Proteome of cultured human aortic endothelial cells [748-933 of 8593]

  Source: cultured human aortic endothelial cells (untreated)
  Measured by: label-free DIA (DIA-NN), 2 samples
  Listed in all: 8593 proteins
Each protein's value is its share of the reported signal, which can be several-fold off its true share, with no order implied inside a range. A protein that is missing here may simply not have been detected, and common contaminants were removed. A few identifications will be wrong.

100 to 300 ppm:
{"symbol": "AARS1", "protein id": "P49588", "name": "Alanine--tRNA ligase, cytoplasmic"}
{"symbol": "ACADVL", "protein id": "P49748", "name": "Very long-chain specific acyl-CoA dehydrogenase, mitochondrial"}
{"symbol": "ACO1", "protein id": "P21399", "name": "Cytoplasmic aconitate hydratase"}
{"symbol": "ACTR1A", "protein id": "P61163", "name": "Alpha-centractin"}
{"symbol": "ADH5", "protein id": "P11766", "name": "Alcohol dehydrogenase class-3"}
{"symbol": "AK1", "protein id": "P00568", "name": "Adenylate kinase isoenzyme 1"}
{"symbol": "AK3", "protein id": "Q9UIJ7", "name": "GTP:AMP phosphotransferase AK3, mitochondrial"}
{"symbol": "ALDH18A1", "protein id": "P54886", "name": "Delta-1-pyrroline-5-carboxylate synthase"}
{"symbol": "ALDH7A1", "protein id": "P49419", "name": "Alpha-aminoadipic semialdehyde dehydrogenase"}
{"symbol": "ALYREF", "protein id": "Q86V81", "name": "THO complex subunit 4"}
{"symbol": "AP2A1", "protein id": "O95782", "name": "AP-2 complex subunit alpha-1"}
{"symbol": "AP2B1", "protein id": "P63010", "name": "AP-2 complex subunit beta"}
{"symbol": "API5", "protein id": "Q9BZZ5", "name": "Apoptosis inhibitor 5"}
{"symbol": "ASNS", "protein id": "P08243", "name": "Asparagine synthetase [glutamine-hydrolyzing]"}
{"symbol": "ATIC", "protein id": "P31939", "name": "Bifunctional purine biosynthesis protein ATIC"}
{"symbol": "ATP5PB", "protein id": "P24539", "name": "ATP synthase peripheral stalk subunit b, mitochondrial"}
{"symbol": "ATP6V0C", "protein id": "P27449", "name": "V-type proton ATPase 16 kDa proteolipid subunit c"}
{"symbol": "ATP6V1A", "protein id": "P38606", "name": "V-type proton ATPase catalytic subunit A"}
{"symbol": "ATP6V1B1/ATP6V1B2", "protein id": "P15313", "name": "V-type proton ATPase subunit B, kidney isoform"}
{"symbol": "CAD", "protein id": "P27708", "name": "Multifunctional protein CAD"}
{"symbol": "CALD1", "protein id": "Q05682", "name": "Caldesmon"}
{"symbol": "CAND1", "protein id": "Q86VP6", "name": "Cullin-associated NEDD8-dissociated protein 1"}
{"symbol": "CAPN1", "protein id": "P07384", "name": "Calpain-1 catalytic subunit"}
{"symbol": "CAPRIN1", "protein id": "Q14444", "name": "Caprin-1"}
{"symbol": "CBR1", "protein id": "P16152", "name": "Carbonyl reductase [NADPH] 1"}
{"symbol": "CCAR2", "protein id": "Q8N163", "name": "Cell cycle and apoptosis regulator protein 2"}
{"symbol": "CD151", "protein id": "P48509", "name": "CD151 antigen"}
{"symbol": "CD93", "protein id": "Q9NPY3", "name": "Complement component C1q receptor"}
{"symbol": "CDV3", "protein id": "Q9UKY7", "name": "Protein CDV3 homolog"}
{"symbol": "CFL2", "protein id": "Q9Y281", "name": "Cofilin-2"}
{"symbol": "CHMP3", "protein id": "Q9Y3E7", "name": "Charged multivesicular body protein 3"}
{"symbol": "CIRBP", "protein id": "Q14011", "name": "Cold-inducible RNA-binding protein"}
{"symbol": "CLTB", "protein id": "P09497", "name": "Clathrin light chain B"}
{"symbol": "CNN3", "protein id": "Q15417", "name": "Calponin-3"}
{"symbol": "CNPY2", "protein id": "Q9Y2B0", "name": "Protein canopy homolog 2"}
{"symbol": "COL4A2", "protein id": "P08572", "name": "Collagen alpha-2(IV) chain"}
{"symbol": "COX6B1", "protein id": "P14854", "name": "Cytochrome c oxidase subunit 6B1"}
{"symbol": "COX7A2", "protein id": "P14406", "name": "Cytochrome c oxidase subunit 7A2, mitochondrial"}
{"symbol": "CPSF6", "protein id": "Q16630", "name": "Cleavage and polyadenylation specificity factor subunit 6"}
{"symbol": "CTNNA2/CTNNA1", "protein id": "P26232", "name": "Catenin alpha-2"}
{"symbol": "DARS1", "protein id": "P14868", "name": "Aspartate--tRNA ligase, cytoplasmic"}
{"symbol": "DDB1", "protein id": "Q16531", "name": "DNA damage-binding protein 1"}
{"symbol": "DECR1", "protein id": "Q16698", "name": "2,4-dienoyl-CoA reductase [(3E)-enoyl-CoA-producing], mitochondrial"}
{"symbol": "DHX15", "protein id": "O43143", "name": "ATP-dependent RNA helicase DHX15"}
{"symbol": "DLD", "protein id": "P09622", "name": "Dihydrolipoyl dehydrogenase, mitochondrial"}
{"symbol": "DNM1L", "protein id": "O00429", "name": "Dynamin-1-like protein"}
{"symbol": "DPM1", "protein id": "O60762", "name": "Dolichol-phosphate mannosyltransferase subunit 1"}
{"symbol": "DYNLL1", "protein id": "P63167", "name": "Dynein light chain 1, cytoplasmic"}
{"symbol": "EHD1", "protein id": "Q9H4M9", "name": "EH domain-containing protein 1"}
{"symbol": "EIF3A", "protein id": "Q14152", "name": "Eukaryotic translation initiation factor 3 subunit A"}
{"symbol": "EIF3B", "protein id": "P55884", "name": "Eukaryotic translation initiation factor 3 subunit B"}
{"symbol": "EIF3D", "protein id": "O15371", "name": "Eukaryotic translation initiation factor 3 subunit D"}
{"symbol": "EIF3E", "protein id": "P60228", "name": "Eukaryotic translation initiation factor 3 subunit E"}
{"symbol": "EIF4A3", "protein id": "P38919", "name": "Eukaryotic initiation factor 4A-III"}
{"symbol": "EIF4E", "protein id": "P06730", "name": "Eukaryotic translation initiation factor 4E"}
{"symbol": "EIF4G1", "protein id": "Q04637", "name": "Eukaryotic translation initiation factor 4 gamma 1"}
{"symbol": "ELOB", "protein id": "Q15370", "name": "Elongin-B"}
{"symbol": "ELOC", "protein id": "Q15369", "name": "Elongin-C"}
{"symbol": "ESYT1", "protein id": "Q9BSJ8", "name": "Extended synaptotagmin-1"}
{"symbol": "ETFB", "protein id": "P38117", "name": "Electron transfer flavoprotein subunit beta"}
{"symbol": "FAHD1", "protein id": "Q6P587", "name": "Oxaloacetate tautomerase FAHD1, mitochondrial"}
{"symbol": "FARSB", "protein id": "Q9NSD9", "name": "Phenylalanine--tRNA ligase beta subunit"}
{"symbol": "FDXR", "protein id": "P22570", "name": "NADPH:adrenodoxin oxidoreductase, mitochondrial"}
{"symbol": "FHL2", "protein id": "Q14192", "name": "Four and a half LIM domains protein 2"}
{"symbol": "FKBP3", "protein id": "Q00688", "name": "Peptidyl-prolyl cis-trans isomerase FKBP3"}
{"symbol": "GART", "protein id": "P22102", "name": "Trifunctional purine biosynthetic protein adenosine-3"}
{"symbol": "GLB1", "protein id": "P16278", "name": "Beta-galactosidase"}
{"symbol": "GLRX", "protein id": "P35754", "name": "Glutaredoxin-1"}
{"symbol": "GSR", "protein id": "P00390", "name": "Glutathione reductase, mitochondrial"}
{"symbol": "HARS1", "protein id": "P12081", "name": "Histidine--tRNA ligase, cytoplasmic"}
{"symbol": "HCLS1", "protein id": "P14317", "name": "Hematopoietic lineage cell-specific protein"}
{"symbol": "HDLBP", "protein id": "Q00341", "name": "Vigilin"}
{"symbol": "HEXA", "protein id": "P06865", "name": "Beta-hexosaminidase subunit alpha"}
{"symbol": "HMOX2", "protein id": "P30519", "name": "Heme oxygenase 2"}
{"symbol": "HNRNPH3", "protein id": "P31942", "name": "Heterogeneous nuclear ribonucleoprotein H3"}
{"symbol": "HP1BP3", "protein id": "Q5SSJ5", "name": "Heterochromatin protein 1-binding protein 3"}
{"symbol": "IDH2", "protein id": "P48735", "name": "Isocitrate dehydrogenase [NADP], mitochondrial"}
{"symbol": "IER3IP1", "protein id": "Q9Y5U9", "name": "Immediate early response 3-interacting protein 1"}
{"symbol": "IFI16", "protein id": "Q16666", "name": "Gamma-interferon-inducible protein 16"}
{"symbol": "ITGA2", "protein id": "P17301", "name": "Integrin alpha-2"}
{"symbol": "ITGAV", "protein id": "P06756", "name": "Integrin alpha-V"}
{"symbol": "KIF5C/KIF5B", "protein id": "O60282", "name": "Kinesin heavy chain isoform 5C"}
{"symbol": "KPNA3", "protein id": "O00505", "name": "Importin subunit alpha-4"}
{"symbol": "KPNA6", "protein id": "O60684", "name": "Importin subunit alpha-7"}
{"symbol": "LAMB1", "protein id": "P07942", "name": "Laminin subunit beta-1"}
{"symbol": "LAMC1", "protein id": "P11047", "name": "Laminin subunit gamma-1"}
{"symbol": "LIMS1", "protein id": "P48059", "name": "LIM and senescent cell antigen-like-containing domain protein 1"}
{"symbol": "LSM4", "protein id": "Q9Y4Z0", "name": "U6 snRNA-associated Sm-like protein LSm4"}
{"symbol": "LSM7", "protein id": "Q9UK45", "name": "U6 snRNA-associated Sm-like protein LSm7"}
{"symbol": "LTA4H", "protein id": "P09960", "name": "Leukotriene A-4 hydrolase"}
{"symbol": "MANF", "protein id": "P55145", "name": "Mesencephalic astrocyte-derived neurotrophic factor"}
{"symbol": "MAP1B", "protein id": "P46821", "name": "Microtubule-associated protein 1B"}
{"symbol": "MAP1LC3A", "protein id": "Q9H492", "name": "Microtubule-associated protein 1 light chain 3 alpha"}
{"symbol": "MAPK3", "protein id": "P27361", "name": "Mitogen-activated protein kinase 3"}
{"symbol": "MARCKSL1", "protein id": "P49006", "name": "MARCKS-related protein"}
{"symbol": "MAT2B", "protein id": "Q9NZL9", "name": "Methionine adenosyltransferase 2 subunit beta"}
{"symbol": "MMP14", "protein id": "P50281", "name": "Matrix metalloproteinase-14"}
{"symbol": "MT-ATP6", "protein id": "P00846", "name": "ATP synthase F(0) complex subunit a"}
{"symbol": "MYH14", "protein id": "Q7Z406", "name": "Myosin-14"}
{"symbol": "NAGK", "protein id": "Q9UJ70", "name": "N-acetyl-D-glucosamine kinase"}
{"symbol": "NAPA", "protein id": "P54920", "name": "Alpha-soluble NSF attachment protein"}
{"symbol": "NDUFB10", "protein id": "O96000", "name": "NADH dehydrogenase [ubiquinone] 1 beta subcomplex subunit 10"}
{"symbol": "NDUFV2", "protein id": "P19404", "name": "NADH dehydrogenase [ubiquinone] flavoprotein 2, mitochondrial"}
{"symbol": "NOP58", "protein id": "Q9Y2X3", "name": "Nucleolar protein 58"}
{"symbol": "NPEPPS", "protein id": "P55786", "name": "Puromycin-sensitive aminopeptidase"}
{"symbol": "NPEPPSL1/NPEPPS", "protein id": "A6NEC2", "name": "Puromycin-sensitive aminopeptidase-like protein"}
{"symbol": "NSF", "protein id": "P46459", "name": "Vesicle-fusing ATPase"}
{"symbol": "NUCKS1", "protein id": "Q9H1E3", "name": "Nuclear ubiquitous casein and cyclin-dependent kinase substrate 1"}
{"symbol": "NUDC", "protein id": "Q9Y266", "name": "Nuclear migration protein nudC"}
{"symbol": "NUDT21", "protein id": "O43809", "name": "Cleavage and polyadenylation specificity factor subunit 5"}
{"symbol": "OSTC", "protein id": "Q9NRP0", "name": "Oligosaccharyltransferase complex subunit OSTC"}
{"symbol": "P3H1", "protein id": "Q32P28", "name": "Prolyl 3-hydroxylase 1"}
{"symbol": "PAFAH1B3", "protein id": "Q15102", "name": "Platelet-activating factor acetylhydrolase IB subunit alpha1"}
{"symbol": "PARP1", "protein id": "P09874", "name": "Poly [ADP-ribose] polymerase 1"}
{"symbol": "PDCD6", "protein id": "O75340", "name": "Programmed cell death protein 6"}
{"symbol": "PEA15", "protein id": "Q15121", "name": "Astrocytic phosphoprotein PEA-15"}
{"symbol": "PFKL", "protein id": "P17858", "name": "ATP-dependent 6-phosphofructokinase, liver type"}
{"symbol": "PGRMC1", "protein id": "O00264", "name": "Membrane-associated progesterone receptor component 1"}
{"symbol": "PLOD1", "protein id": "Q02809", "name": "Procollagen-lysine,2-oxoglutarate 5-dioxygenase 1"}
{"symbol": "PLOD2", "protein id": "O00469", "name": "Procollagen-lysine,2-oxoglutarate 5-dioxygenase 2"}
{"symbol": "PMM2", "protein id": "O15305", "name": "Phosphomannomutase 2"}
{"symbol": "PODXL", "protein id": "O00592", "name": "Podocalyxin"}
{"symbol": "PPP1CA", "protein id": "P62136", "name": "Serine/threonine-protein phosphatase PP1-alpha catalytic subunit"}
{"symbol": "PPP1CC/PPP1CA/PPP1CB", "protein id": "P36873", "name": "Serine/threonine-protein phosphatase PP1-gamma catalytic subunit"}
{"symbol": "PPP1R14B", "protein id": "Q96C90", "name": "Protein phosphatase 1 regulatory subunit 14B"}
{"symbol": "PSMB7", "protein id": "Q99436", "name": "Proteasome subunit beta type-7"}
{"symbol": "PSMC5", "protein id": "P62195", "name": "26S proteasome regulatory subunit 8"}
{"symbol": "PSMD1", "protein id": "Q99460", "name": "26S proteasome non-ATPase regulatory subunit 1"}
{"symbol": "PSMD11", "protein id": "O00231", "name": "26S proteasome non-ATPase regulatory subunit 11"}
{"symbol": "PSMD12", "protein id": "O00232", "name": "26S proteasome non-ATPase regulatory subunit 12"}
{"symbol": "PSMD13", "protein id": "Q9UNM6", "name": "26S proteasome non-ATPase regulatory subunit 13"}
{"symbol": "PSMD5", "protein id": "Q16401", "name": "26S proteasome non-ATPase regulatory subunit 5"}
{"symbol": "PSMD6", "protein id": "Q15008", "name": "26S proteasome non-ATPase regulatory subunit 6"}
{"symbol": "PSMD7", "protein id": "P51665", "name": "26S proteasome non-ATPase regulatory subunit 7"}
{"symbol": "PTGR1", "protein id": "Q14914", "name": "Prostaglandin reductase 1"}
{"symbol": "PYGB", "protein id": "P11216", "name": "Glycogen phosphorylase, brain form"}
{"symbol": "QARS1", "protein id": "P47897", "name": "Glutamine--tRNA ligase"}
{"symbol": "RAB1B", "protein id": "Q9H0U4", "name": "Ras-related protein Rab-1B"}
{"symbol": "RALY", "protein id": "Q9UKM9", "name": "RNA-binding protein Raly"}
{"symbol": "RARS1", "protein id": "P54136", "name": "Arginine--tRNA ligase, cytoplasmic"}
{"symbol": "RBM14", "protein id": "Q96PK6", "name": "RNA-binding protein 14"}
{"symbol": "RCC2", "protein id": "Q9P258", "name": "Protein RCC2"}
{"symbol": "REXO2", "protein id": "Q9Y3B8", "name": "Oligoribonuclease, mitochondrial"}
{"symbol": "RNPEP", "protein id": "Q9H4A4", "name": "Aminopeptidase B"}
{"symbol": "RNPS1", "protein id": "Q15287", "name": "RNA-binding protein with serine-rich domain 1"}
{"symbol": "RPL36A/RPL36AL", "protein id": "P83881", "name": "Large ribosomal subunit protein eL42"}
{"symbol": "RPN2", "protein id": "P04844", "name": "Dolichyl-diphosphooligosaccharide--protein glycosyltransferase subunit 2"}
{"symbol": "S100A16", "protein id": "Q96FQ6", "name": "Protein S100-A16"}
{"symbol": "SAR1A", "protein id": "Q9NR31", "name": "Small COPII coat GTPase SAR1A"}
{"symbol": "SCCPDH", "protein id": "Q8NBX0", "name": "Saccharopine dehydrogenase-like oxidoreductase"}
{"symbol": "SEC13", "protein id": "P55735", "name": "Protein SEC13 homolog"}
{"symbol": "SEC61A1", "protein id": "P61619", "name": "Protein transport protein Sec61 subunit alpha isoform 1"}
{"symbol": "SEPTIN9", "protein id": "Q9UHD8", "name": "Septin-9"}
{"symbol": "SERBP1", "protein id": "Q8NC51", "name": "SERPINE1 mRNA-binding protein 1"}
{"symbol": "SF3A3", "protein id": "Q12874", "name": "Splicing factor 3A subunit 3"}
{"symbol": "SF3B2", "protein id": "Q13435", "name": "Splicing factor 3B subunit 2"}
{"symbol": "SH3GL1", "protein id": "Q99961", "name": "Endophilin-A2"}
{"symbol": "SMC3", "protein id": "Q9UQE7", "name": "Structural maintenance of chromosomes protein 3"}
{"symbol": "SNAP23", "protein id": "O00161", "name": "Synaptosomal-associated protein 23"}
{"symbol": "SNX12", "protein id": "Q9UMY4", "name": "Sorting nexin-12"}
{"symbol": "SRPX", "protein id": "P78539", "name": "Sushi repeat-containing protein SRPX"}
{"symbol": "SRRM2", "protein id": "Q9UQ35", "name": "Serine/arginine repetitive matrix protein 2"}
{"symbol": "SRSF6", "protein id": "Q13247", "name": "Serine/arginine-rich splicing factor 6"}
{"symbol": "SRSF9", "protein id": "Q13242", "name": "Serine/arginine-rich splicing factor 9"}
{"symbol": "STRAP", "protein id": "Q9Y3F4", "name": "Serine-threonine kinase receptor-associated protein"}
{"symbol": "SYPL1", "protein id": "Q16563", "name": "Synaptophysin-like protein 1"}
{"symbol": "TARS1", "protein id": "P26639", "name": "Threonine--tRNA ligase 1, cytoplasmic"}
{"symbol": "TIGAR", "protein id": "Q9NQ88", "name": "Fructose-2,6-bisphosphatase TIGAR"}
{"symbol": "TMOD3", "protein id": "Q9NYL9", "name": "Tropomodulin-3"}
{"symbol": "TRMT61A", "protein id": "Q96FX7", "name": "tRNA (adenine(58)-N(1))-methyltransferase catalytic subunit TRMT61A"}
{"symbol": "TUBB2A/TUBB2B", "protein id": "Q13885", "name": "Tubulin beta-2A chain"}
{"symbol": "TUBB3", "protein id": "Q13509", "name": "Tubulin beta-3 chain"}
{"symbol": "U2AF2", "protein id": "P26368", "name": "Splicing factor U2AF 65 kDa subunit"}
{"symbol": "UBA2", "protein id": "Q9UBT2", "name": "SUMO-activating enzyme subunit 2"}
{"symbol": "UBE2K", "protein id": "P61086", "name": "Ubiquitin-conjugating enzyme E2 K"}
{"symbol": "UFM1", "protein id": "P61960", "name": "Ubiquitin-fold modifier 1"}
{"symbol": "UQCRFS1", "protein id": "P47985", "name": "Cytochrome b-c1 complex subunit Rieske, mitochondrial"}
{"symbol": "VAMP5", "protein id": "O95183", "name": "Vesicle-associated membrane protein 5"}
{"symbol": "VARS1", "protein id": "P26640", "name": "Valine--tRNA ligase"}
{"symbol": "VASP", "protein id": "P50552", "name": "Vasodilator-stimulated phosphoprotein"}
{"symbol": "VBP1", "protein id": "P61758", "name": "Prefoldin subunit 3"}
{"symbol": "VPS35", "protein id": "Q96QK1", "name": "Vacuolar protein sorting-associated protein 35"}
{"symbol": "WDR77", "protein id": "Q9BQA1", "name": "Methylosome protein WDR77"}
{"symbol": "YARS1", "protein id": "P54577", "name": "Tyrosine--tRNA ligase, cytoplasmic"}
{"symbol": "YBX3", "protein id": "P16989", "name": "Y-box-binding protein 3"}
{"symbol": "YWHAH", "protein id": "Q04917", "name": "14-3-3 protein eta"}